## DNA-binding protein (SAUSA300_0383), Staphylococcus aureus [A0A0H2XIC4]

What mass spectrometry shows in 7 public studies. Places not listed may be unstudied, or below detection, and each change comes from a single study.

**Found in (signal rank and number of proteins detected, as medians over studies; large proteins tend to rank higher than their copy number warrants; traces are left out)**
cultured cells	no. 360 of 1400 (6 studies, 140 to 580)

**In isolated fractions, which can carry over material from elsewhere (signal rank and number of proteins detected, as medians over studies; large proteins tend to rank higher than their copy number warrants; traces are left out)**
cultured cells, cell surface	no. 150 of 560 (1 study)
cultured cells, culture medium	no. 400 of 1400 (1 study)

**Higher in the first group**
6 µM L15 (5 h) vs DMSO, in Staphylococcus aureus USA300 Lac (JE2) cells: 2× (n=4)
16 h vs 3 h of growth, in secreted proteins from Staphylococcus aureus USA300 LAC cultures grown in TSB: 1.6× (n=4)

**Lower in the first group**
cefazolin (16 µg/mL) vs untreated, in Staphylococcus aureus USA300 JE2 cultures in BHI broth: 1.5× (n=3)
growth on bovine serum vs growth on BHI, in Staphylococcus aureus JE2 (MRSA) cultures grown on agar: 1.6× (n=5)
growth in milk vs growth on BHI, in Staphylococcus aureus JE2 (MRSA) cultures grown on agar: 4.9× (n=5)
growth in milk vs growth on bovine serum, in Staphylococcus aureus JE2 (MRSA) cultures grown on agar: 2.8× (n=5)

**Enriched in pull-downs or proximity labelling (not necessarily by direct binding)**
6 µM L15 probe vs DMSO, in Staphylococcus aureus USA300 Lac (JE2) cells, UV-irradiated, biotin-clicked and streptavidin-enriched: 2.2× (n=4)